Title: Rv1498A Conserved protein, Mycobacterium tuberculosis

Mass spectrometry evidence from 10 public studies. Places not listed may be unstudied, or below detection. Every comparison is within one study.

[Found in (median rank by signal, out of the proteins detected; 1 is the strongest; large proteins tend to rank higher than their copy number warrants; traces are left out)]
cultured cells	#720 of 2000 (8 studies, middle half 530 to 810)

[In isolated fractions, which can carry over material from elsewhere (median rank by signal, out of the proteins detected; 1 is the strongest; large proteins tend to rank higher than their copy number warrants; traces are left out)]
cultured cells, culture medium	#140 of 780 (1 study)

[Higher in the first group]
acid stress pH 4.5 vs pH 6.5 [cell lysate of Mycobacterium tuberculosis clinical isolate S169 cultures]: 7.4× (n=3)

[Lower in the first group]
acid stress pH 4.5 vs pH 6.5 [culture filtrate of Mycobacterium tuberculosis clinical isolate S169 cultures]: 2× (n=3)